VIT_13s0019g04470, Adenosine kinase, Vitis vinifera [D7TM77]

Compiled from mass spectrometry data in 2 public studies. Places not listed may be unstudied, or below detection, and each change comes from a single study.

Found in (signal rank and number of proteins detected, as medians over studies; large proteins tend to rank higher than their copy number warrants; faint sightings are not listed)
berry skin (Vitis vinifera with Vitis berlandieri with Vitis riparia)  #46 of 1000 (1 study)
berry skin  #87 of 1000 (1 study)
berry skin (Vitis vinifera with Vitis labrusca)  #80 of 820 (1 study)
berry mesocarp  #130 of 1400 (1 study)